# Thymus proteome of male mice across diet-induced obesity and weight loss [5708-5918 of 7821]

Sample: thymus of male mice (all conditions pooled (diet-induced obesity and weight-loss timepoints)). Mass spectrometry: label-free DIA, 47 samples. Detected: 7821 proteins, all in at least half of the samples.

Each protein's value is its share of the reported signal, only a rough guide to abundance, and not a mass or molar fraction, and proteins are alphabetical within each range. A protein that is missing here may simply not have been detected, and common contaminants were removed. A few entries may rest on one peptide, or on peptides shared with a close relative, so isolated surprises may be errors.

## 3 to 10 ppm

| gene name | protein id |
| --- | --- |
| Aagab | Q8R2R3 |
| Aar2 | Q9D2V5 |
| Abcc5 | Q9R1X5 |
| Abhd17c/Abhd17a | Q8VCV1 |
| Ahsa2 | Q8N9S3 |
| Akap9 | Q70FJ1 |
| Ampd1 | Q3V1D3 |
| Aptx | Q7TQC5 |
| Arfgap3 | Q9D8S3 |
| Arhgap10 | Q6Y5D8 |
| Arhgef16 | Q3U5C8 |
| Arl14ep | Q8BIX3 |
| Arnt | P53762 |
| Atp11c | Q9QZW0 |
| Aurka | P97477 |
| Bag2 | Q91YN9 |
| Bst1 | Q64277 |
| Btk | P35991 |
| Cbx8 | Q9QXV1 |
| Ccnb1 | P24860 |
| Cd96 | Q3U0X8 |
| Cdc42ep4 | Q9JM96 |
| Cenph | Q9QYM8 |
| Cenpi | Q8K1K4 |
| Cers6 | Q8C172 |
| Cetn3 | O35648 |
| Clip2 | Q9Z0H8 |
| Cmip | Q9D486 |
| Coro2a | Q8C0P5 |
| Cradd | O88843 |
| Ctsf | Q9R013 |
| Cxcr4 | P70658 |
| Cyhr1 | Q9QXA1 |
| Cyp27a1 | Q9DBG1 |
| Cyth2 | P63034 |
| Dap | Q91XC8 |
| Ddx49 | Q4FZF3 |
| Ddx51 | Q6P9R1 |
| Ddx54 | Q8K4L0 |
| Deptor | Q570Y9 |
| Dhx58 | Q99J87 |
| Dolk | Q8R2Y3 |
| Dpagt1 | P42867 |
| Dph1 | Q5NCQ5 |
| Dph2 | Q9CR25 |
| E2f4 | Q8R0K9 |
| Eapp | Q5BU09 |
| Ears2 | Q9CXJ1 |
| Eef2k | O08796 |
| Eif2d | Q61211 |
| Enpp1 | P06802 |
| F3 | P20352 |
| F8a1 | Q00558 |
| Fbxo45 | Q8K3B1 |
| Fcgr3 | P08508 |
| Fdx2 | Q9CPW2 |
| Ferry3 | Q91YN0 |
| Fgd2 | Q8BY35 |
| Fkbp9 | Q9Z247 |
| Fndc3a | Q8BX90 |
| Fundc1 | Q9DB70 |
| Gcfc2 | Q8BKT3 |
| Gipc2 | Q9Z2H7 |
| Gnao1 | P18872 |
| Golga5 | Q9QYE6 |
| Golph3l | Q8R088 |
| Gp1ba | O35930 |
| Gpatch11 | Q3UFS4 |
| Gramd1b | Q80TI0 |
| Grm4 | Q68EF4 |
| Haspin | Q9Z0R0 |
| Htra1 | Q9R118 |
| Icmt | Q9EQK7 |
| Ikbkg | O88522 |
| Il1rn | P25085 |
| Ints12 | Q9D168 |
| Ipcef1 | Q5DU31 |
| Itga2 | Q62469 |
| Itgae | Q60677 |
| Itm2a | Q61500 |
| Kank2 | Q8BX02 |
| Kdm3a | Q6PCM1 |
| Kiaa2013 | Q91X21 |
| Kif23 | E9Q5G3 |
| Kmt2a | P55200 |
| Kmt5c | Q6Q783 |
| Kri1 | Q8VDQ9 |
| Lpcat4 | Q6NVG1 |
| Ltv1 | Q6NSQ7 |
| Luzp1 | Q8R4U7 |
| Map1b | P14873 |
| Mcm3ap | Q9WUU9 |
| Med11 | Q9D8C6 |
| Med21 | Q9CQ39 |
| Mettl13 | Q91YR5 |
| Mfsd12 | Q3U481 |
| Mgat2 | Q921V5 |
| Micu2 | Q8CD10 |
| Miga2 | Q8BK03 |
| Minpp1 | Q9Z2L6 |
| Mrpl35 | Q9CQL6 |
| Mrpl42 | Q9CPV3 |
| Mrps12 | O35680 |
| Msrb2 | Q78J03 |
| mt-Nd3 | P03899 |
| Myh7 | Q91Z83 |
| Myot | Q9JIF9 |
| Nadk2 | Q8C5H8 |
| Nckipsd | Q9ESJ4 |
| Nfrkb | Q6PIJ4 |
| Nherf2 | Q9JHL1 |
| Nr2c2ap | Q3TV70 |
| Nrp1 | P97333 |
| Nubpl | Q9CWD8 |
| Oas3 | Q8VI93 |
| Orc2 | Q60862 |
| Orc3 | Q9JK30 |
| Otud4 | B2RRE7 |
| Otud6b | Q8K2H2 |
| Oxnad1 | Q8VE38 |
| P01750 | P01750 |
| Pank1 | Q8K4K6 |
| Parl | Q5XJY4 |
| Parp12 | Q8BZ20 |
| Pax1 | P09084 |
| Paxip1 | Q6NZQ4 |
| Paxx | Q8K0Y7 |
| Pcm1 | Q9R0L6 |
| Pecr | Q99MZ7 |
| Pias2 | Q8C5D8 |
| Plxna4 | Q80UG2 |
| Polr1b | P70700 |
| Polr1d | P97304 |
| Polr1g | Q76KJ5 |
| Pop4 | Q9CR08 |
| Ppp1r11 | Q8K1L5 |
| Prmt7 | Q922X9 |
| Prr12 | E9PYL2 |
| Prrc2b | Q7TPM1 |
| Pter | Q60866 |
| Pwwp3a | Q6DID5 |
| Pxdn | Q3UQ28 |
| Rab2b | P59279 |
| Rabepk | Q8VCH5 |
| Rasa2 | P58069 |
| Rbck1 | Q9WUB0 |
| Rbl1 | Q64701 |
| Retreg2 | Q6NS82 |
| Rfk | Q8CFV9 |
| Rpusd3 | Q14AI6 |
| Rrn3 | B2RS91 |
| Rtp4 | Q9ER80 |
| Rybp | Q8CCI5 |
| S100a8 | P27005 |
| Samd9l | Q69Z37 |
| Sccpdh | Q8R127 |
| Scrn3 | Q3TMH2 |
| Septin10 | Q8C650 |
| Sgk3 | Q9ERE3 |
| Shtn1 | Q8K2Q9 |
| Sigirr | Q9JLZ8 |
| Sin3b | Q62141 |
| Sla | Q60898 |
| Slc12a6 | Q924N4 |
| Slc30a7 | Q9JKN1 |
| Slc35f6 | Q8VE96 |
| Smg7 | Q5RJH6 |
| Smim1 | P0C8K7 |
| Smyd1 | P97443 |
| Snap47 | Q8R570 |
| Sncb | Q91ZZ3 |
| Sp1 | O89090 |
| Spc24 | Q9D083 |
| Stambp | Q9CQ26 |
| Stk25 | Q9Z2W1 |
| Stx2 | Q00262 |
| Sys1 | Q78S06 |
| Tab1 | Q8CF89 |
| Taf5l | Q91WQ5 |
| Tcf25 | Q8R3L2 |
| Tfdp1 | Q08639 |
| Tmed1 | Q3V009 |
| Tmem245 | B1AZA5 |
| Tmem30a | Q8VEK0 |
| Tmem38b | Q9DAV9 |
| Tnfaip3 | Q60769 |
| Tor2a | Q8R1J9 |
| Trim16 | Q99PP9 |
| Trim47 | Q8C0E3 |
| Trmt61a | Q80XC2 |
| Tsen34 | Q8BMZ5 |
| Tspan14 | Q8QZY6 |
| Ttc33 | Q9D6K7 |
| Ttc39a | A2ACP1 |
| Uqcc5 | Q8C1Q6 |
| Urah | Q9CRB3 |
| Urb1 | Q571H0 |
| Vps52 | Q8C754 |
| Wasl | Q91YD9 |
| Wdr13 | Q91V09 |
| Wdr73 | Q9CWR1 |
| Xaf1 | Q5NBU8 |
| Yap1 | P46938 |
| Yars2 | Q8BYL4 |
| Zc2hc1a | Q8BJH1 |
| Zhx1 | P70121 |
| Znf24 | Q91VN1 |
| Znf281 | Q99LI5 |
| Znf451 | Q8C0P7 |
| Znf652 | Q5DU09 |
| Znrf2 | Q71FD5 |